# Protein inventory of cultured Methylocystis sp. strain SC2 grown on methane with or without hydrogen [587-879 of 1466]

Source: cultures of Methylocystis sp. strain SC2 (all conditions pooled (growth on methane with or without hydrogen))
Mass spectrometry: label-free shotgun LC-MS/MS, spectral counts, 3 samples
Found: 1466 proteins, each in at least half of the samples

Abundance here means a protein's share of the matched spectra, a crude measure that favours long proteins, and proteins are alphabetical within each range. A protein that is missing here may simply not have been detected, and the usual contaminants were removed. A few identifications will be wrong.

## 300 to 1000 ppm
A0A3G8M8S6 (phosphoserine transaminase); apaG (Protein ApaG); argD (Acetylornithine aminotransferase); argF (Ornithine carbamoyltransferase); argH (Argininosuccinate lyase); aroA (3-phosphoshikimate 1-carboxyvinyltransferase); aroK (Multifunctional fusion protein); cysD_1 (Sulfate adenylyltransferase subunit 2); cysQ (3'(2'),5'-bisphosphate nucleotidase CysQ); cysS (Cysteine--tRNA ligase); dapE (Succinyl-diaminopimelate desuccinylase); ddl (D-alanine--D-alanine ligase); dnaX (DNA polymerase III subunit gamma/tau); EHO51_00580 (NADH-quinone oxidoreductase subunit L); EHO51_00630 (Protease).
EHO51_00670 (Glucans biosynthesis protein); EHO51_00880 (Uncharacterized protein); EHO51_00945 (DNA-binding transcriptional regulator NtrC); EHO51_01215 (DNA-binding response regulator); EHO51_01420 (D-alanyl-D-alanine carboxypeptidase); EHO51_01525 (Thiamine pyrophosphate-binding protein); EHO51_01640 (Ferredoxin); EHO51_01775 (Uncharacterized protein); EHO51_01805 (Cell cycle response regulator CtrA); EHO51_02095 (DUF2147 domain-containing protein); EHO51_02135 (Tryptophanase); EHO51_02545 (LPS-assembly lipoprotein); EHO51_02715 (Dihydrolipoyl dehydrogenase); EHO51_02750 (YbhB/YbcL family Raf kinase inhibitor-like protein); EHO51_03135 (Uncharacterized protein).
EHO51_03220 (Efflux RND transporter periplasmic adaptor subunit); EHO51_04060 (Uncharacterized protein); EHO51_04565 (Leucyl aminopeptidase family protein); EHO51_04740 (Sox C-terminal domain-containing protein); EHO51_05795 (Cystathionine gamma-synthase); EHO51_06260 (Protein-L-isoaspartate O-methyltransferase); EHO51_06475 (Iron-sulfur cluster carrier protein); EHO51_07040 (ETC complex I subunit); EHO51_07080 (histidine kinase); EHO51_07235 (Homoserine dehydrogenase); EHO51_07960 (Uncharacterized protein); EHO51_08985 (Formylmethanofuran dehydrogenase subunit A); EHO51_09000 (Cytochrome-c peroxidase); EHO51_09035 (YVTN family beta-propeller repeat protein); EHO51_09325 (chorismate mutase).
EHO51_09465 (Porin family protein); EHO51_09555 (DUF2063 domain-containing protein); EHO51_09875 (Periplasmic protein-like protein); EHO51_09955 (Aminotransferase class I/II-fold pyridoxal phosphate-dependent enzyme); EHO51_10005 (Cellulose-binding protein); EHO51_10075 (Adenylosuccinate lyase); EHO51_10080 (FAD-binding oxidoreductase); EHO51_10175 (Uncharacterized protein); EHO51_10440 (Class I SAM-dependent methyltransferase); EHO51_10665 (Multicopper oxidase CueO); EHO51_10735 (Endo-1,3-beta-glucanase btgC); EHO51_10925 (N-acetyltransferase); EHO51_10945 (O-methyltransferase); EHO51_11005 (Amidinotransferase); EHO51_11035 (DUF4864 domain-containing protein).
EHO51_11120 (methylmalonate-semialdehyde dehydrogenase (CoA acylating)); EHO51_11415 (Flavoprotein); EHO51_11535 (GTP pyrophosphokinase rsh); EHO51_11620 (Beta-ketoacyl-[acyl-carrier-protein] synthase family protein); EHO51_11990 (SulP family inorganic anion transporter); EHO51_12155 (NADPH-dependent oxidoreductase); EHO51_12240 (NAD(P)/FAD-dependent oxidoreductase); EHO51_12245 (Cysteine rich repeat-containing protein); EHO51_12525 (DegQ family serine endoprotease); EHO51_13090 (PQQ-dependent catabolism-associated CXXCW motif protein); EHO51_13185 (DUF971 domain-containing protein); EHO51_13475 (Uncharacterized protein); EHO51_13875 (Blue-light-activated histidine kinase); EHO51_13885 (SH3 domain-containing protein); EHO51_14210 (Cytochrome bd-I ubiquinol oxidase subunit CydA).
EHO51_14670 (Carbonic anhydrase); EHO51_14680 (MaoC family dehydratase); EHO51_14980 (DUF3617 family protein); EHO51_15015 (Glycosyltransferase); EHO51_15175 (Yip1 domain-containing protein); EHO51_15435 (WHG domain-containing protein); EHO51_15515 (DUF3526 domain-containing protein); EHO51_15605 (Blue-light-activated histidine kinase); EHO51_16570 (CsbD family protein); EHO51_17795 (HlyD family efflux transporter periplasmic adaptor subunit); EHO51_20035 (Sigma-70 family RNA polymerase sigma factor); F7D13_00315 (Serine hydrolase); F7D13_00670 (histidine kinase); F7D13_01580 (ActR/PrrA/RegA family redox response regulator transcription factor); F7D13_01675 (Efflux RND transporter periplasmic adaptor subunit).
F7D13_02635 (Bifunctional metallophosphatase/5'-nucleotidase); F7D13_03275 (DUF465 domain-containing protein); F7D13_03560 (Lipoprotein); F7D13_03740 (Precorrin-8X methylmutase); F7D13_03820 (Response regulator transcription factor); F7D13_03825 (Probable periplasmic serine endoprotease DegP-like); F7D13_03900 (Histidine phosphatase family protein); F7D13_04190 (S9 family peptidase); F7D13_04255 (DUF1772 domain-containing protein); F7D13_04495 (phosphoglucomutase (alpha-D-glucose-1,6-bisphosphate-dependent)); F7D13_04595 (Alpha/beta hydrolase); F7D13_04665 (Bifunctional enoyl-CoA hydratase/phosphate acetyltransferase); F7D13_04720 (Phosphoribosyltransferase); F7D13_05005 (NAD(P)-dependent oxidoreductase); F7D13_05045 (GHMP kinase).
F7D13_05080 (Aminotransferase); F7D13_05220 (EVE domain-containing protein); F7D13_05360 (Cystathionine gamma-synthase family protein); F7D13_06010 (Aldehyde dehydrogenase); F7D13_06285 (TIGR03862 family flavoprotein); F7D13_08130 (Pentapeptide repeat-containing protein); F7D13_08540 (Acyl-[ACP]--phospholipid O-acyltransferase); F7D13_08860 (TIGR02301 family protein); F7D13_08910 (glycine dehydrogenase (aminomethyl-transferring)); F7D13_09085 (L,D-transpeptidase); F7D13_09725 (Efflux RND transporter periplasmic adaptor subunit); F7D13_09800 (MBL fold metallo-hydrolase); F7D13_09810 (Cytochrome c); F7D13_10195 (Fumarylacetoacetate hydrolase family protein); F7D13_10490 (NAD(P)/FAD-dependent oxidoreductase).
F7D13_10510 (NarK/NasA family nitrate transporter); F7D13_10970 (Plasmid stabilization protein); F7D13_11130 (J domain-containing protein); F7D13_11190 (TonB-dependent receptor); F7D13_11255 (Glucan ABC transporter ATP-binding protein/ permease); F7D13_11560 (MORN motif containing protein); F7D13_11780 (Cyclodeaminase/cyclohydrolase family protein); F7D13_11960 (Metalloprotease); F7D13_11990 (Glycerophosphodiester phosphodiesterase); F7D13_12625 (Bifunctional folylpolyglutamate synthase/dihydrofolate synthase); F7D13_12965 (histidine kinase); F7D13_13020 (thioredoxin-dependent peroxiredoxin); F7D13_13030 (Lytic murein transglycosylase); F7D13_13630 (carbonic anhydrase); F7D13_14115 (L,D-transpeptidase family protein).
F7D13_14160 (Glycosyltransferase); F7D13_14205 (Nitrite/sulfite reductase); F7D13_14245 (Methane monooxygenase/ammonia monooxygenase subunit C); F7D13_14725 (DUF937 domain-containing protein); F7D13_14895 (DUF1311 domain-containing protein); F7D13_14975 (Formylmethanofuran dehydrogenase subunit C); F7D13_15300 (Cytochrome C); F7D13_15585 (DUF459 domain-containing protein); F7D13_15990 (2Fe-2S iron-sulfur cluster binding domain-containing protein); F7D13_16275 (Aspartokinase); ftsY (Signal recognition particle receptor FtsY); gatC (Aspartyl/glutamyl-tRNA(Asn/Gln) amidotransferase subunit C); gltX (Glutamate--tRNA ligase); glyA_2 (Serine hydroxymethyltransferase); gmk (Guanylate kinase).
gor (Glutathione reductase); gpmA (2,3-bisphosphoglycerate-dependent phosphoglycerate mutase); hemB (Delta-aminolevulinic acid dehydratase); hemC (Porphobilinogen deaminase); hisF (Imidazole glycerol phosphate synthase subunit HisF); ihfB (Integration host factor subunit beta); ispG (4-hydroxy-3-methylbut-2-en-1-yl diphosphate synthase (flavodoxin)); lepA (Elongation factor 4); leuA (2-isopropylmalate synthase); lexA (LexA repressor); LMG27198_11200 (Beta-ketothiolase); LMG27198_17930 (UPF0434 protein LMG27198_17930); lpdA (Dihydrolipoyl dehydrogenase); lptB (Lipopolysaccharide export system ATP-binding protein LptB); lysS (Lysine--tRNA ligase).
metW (Methionine biosynthesis protein MetW); mfd (Transcription-repair-coupling factor); mgtE (Magnesium transporter MgtE); minE (Cell division topological specificity factor); murA (UDP-N-acetylglucosamine 1-carboxyvinyltransferase); nagZ (beta-N-acetylhexosaminidase); nifA (Nif-specific regulatory protein); nosR (FMN-binding protein); nuoI (NADH-quinone oxidoreductase subunit I); panB (3-methyl-2-oxobutanoate hydroxymethyltransferase); parC (DNA topoisomerase 4 subunit A); parE (DNA topoisomerase 4 subunit B); proA (Gamma-glutamyl phosphate reductase); purM (Phosphoribosylformylglycinamidine cyclo-ligase); recA (Protein RecA).
rocD (ornithine aminotransferase); rplV (Large ribosomal subunit protein uL22); rplY (Large ribosomal subunit protein bL25); rpmF (Large ribosomal subunit protein bL32); rpoN (RNA polymerase sigma-54 factor); rpsL (Small ribosomal subunit protein uS12); rpsN (Small ribosomal subunit protein uS14); rpsO (Small ribosomal subunit protein uS15); rpsQ (Small ribosomal subunit protein uS17); rpsU (Small ribosomal subunit protein bS21); rsmI (Ribosomal RNA small subunit methyltransferase I); serS (Serine--tRNA ligase); sppA (Signal peptide peptidase SppA); tatA (Sec-independent protein translocase protein TatA); tkt (Transketolase).
tpiA (Triosephosphate isomerase); tsaD (tRNA N6-adenosine threonylcarbamoyltransferase); tsaE (tRNA threonylcarbamoyladenosine biosynthesis protein TsaE); uvrA (UvrABC system protein A); ybgF (Cell division coordinator CpoB).

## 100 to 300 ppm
accD (Acetyl-coenzyme A carboxylase carboxyl transferase subunit beta); argE (Acetylornithine deacetylase); aroC (Chorismate synthase); atpA (ATP synthase subunit alpha); bamD (Outer membrane protein assembly factor BamD); ccrA (Crotonyl-CoA carboxylase/reductase); cysN (Sulfate adenylyltransferase subunit 1); dprA (DNA-protecting protein DprA); EHO51_00015 (ABC transporter ATP-binding protein/permease); EHO51_00745 (Uncharacterized protein); EHO51_02230 (Alkyl hydroperoxide reductase C); EHO51_03780 (Multicopper oxidase family protein).
EHO51_04390 (thioredoxin-dependent peroxiredoxin); EHO51_04685 (PhoH-like protein); EHO51_05320 (DUF4170 domain-containing protein); EHO51_05510 (Peptidase); EHO51_06175 (DUF2267 domain-containing protein); EHO51_06310 (YggT family protein); EHO51_06380 (1-acyl-sn-glycerol-3-phosphate acyltransferase); EHO51_06820 (SDR family oxidoreductase); EHO51_07545 (VOC family protein); EHO51_07990 (FecR protein domain-containing protein); EHO51_08320 (Glutathione S-transferase family protein); EHO51_09315 (prephenate dehydrogenase).
EHO51_09490 (ABC transporter ATP-binding protein); EHO51_09770 (Nodulation protein E); EHO51_10015 (Heparinase); EHO51_10040 (Zinc-finger domain-containing protein); EHO51_10590 (Ribonuclease D); EHO51_10990 (Alpha/beta hydrolase); EHO51_11015 (Pirin family protein); EHO51_12990 (Energy transducer TonB); EHO51_13310 (Host attachment protein); EHO51_14220 (Sulfide-quinone reductase); EHO51_14360 (LysR family transcriptional regulator); EHO51_14780 (Uncharacterized protein).
F7D13_00815 (DUF192 domain-containing protein); F7D13_01005 (Cytochrome b); F7D13_01575 (histidine kinase); F7D13_01895 (GyrI-like domain-containing protein); F7D13_02550 (NifU family protein); F7D13_02605 (Co-chaperone YbbN); F7D13_02650 (Microcin C ABC transporter permease YejB); F7D13_03815 (histidine kinase); F7D13_04570 (Carboxypeptidase regulatory-like domain-containing protein); F7D13_05085 (DSP-PTPase phosphatase fused to NAD+ Kinase domain-containing protein); F7D13_05165 (Methanethiol oxidase); F7D13_07285 (Response regulator transcription factor).
F7D13_08075 (MxaK protein); F7D13_08210 (RidA family protein); F7D13_08465 (DUF3526 domain-containing protein); F7D13_09460 (YicC family protein); F7D13_10200 (Cytochrome D ubiquinol oxidase subunit I); F7D13_10835 (BolA family transcriptional regulator); F7D13_10895 (C-type cytochrome, methanol metabolism-related); F7D13_11900 (PepSY domain-containing protein); F7D13_12040 (SDR family NAD(P)-dependent oxidoreductase); F7D13_12300 (Phasin domain-containing protein); F7D13_12660 (Methyltransferase domain-containing protein); F7D13_12845 (Acetyl-CoA C-acyltransferase).
F7D13_13945 (N-acetyltransferase); F7D13_14170 (UPF0301 protein F7D13_14170); F7D13_15490 (Inositol-1-monophosphatase); F7D13_15955 (Adenylate/guanylate cyclase domain-containing protein); fabH (Beta-ketoacyl-[acyl-carrier-protein] synthase III); fur (Ferric uptake regulation protein); glmU (Bifunctional protein GlmU); gloB (Hydroxyacylglutathione hydrolase); hisN (Histidinol-phosphatase); hpnC (Squalene synthase HpnC); LMG27198_03830 (Probable transcriptional regulatory protein LMG27198_03830); maf (dTTP/UTP pyrophosphatase).
manC (mannose-1-phosphate guanylyltransferase); map (Methionine aminopeptidase); murB (UDP-N-acetylenolpyruvoylglucosamine reductase); obgE (GTPase Obg); pdhA2 (Pyruvate dehydrogenase E1 component subunit alpha); pgeF (Purine nucleoside phosphorylase); plsX (Phosphate acyltransferase); ppx (exopolyphosphatase); purD (Phosphoribosylamine--glycine ligase); purF (Amidophosphoribosyltransferase); pyrH (Uridylate kinase); rnc (Ribonuclease 3).
rph (Ribonuclease PH); rplX (Large ribosomal subunit protein uL24); rpoH (RNA polymerase sigma factor RpoH); rpsT (Small ribosomal subunit protein bS20); ruvB (Holliday junction branch migration complex subunit RuvB); secF (Protein-export membrane protein SecF); tolQ (Tol-Pal system protein TolQ); trpD (Anthranilate phosphoribosyltransferase); ydiU (Protein nucleotidyltransferase YdiU).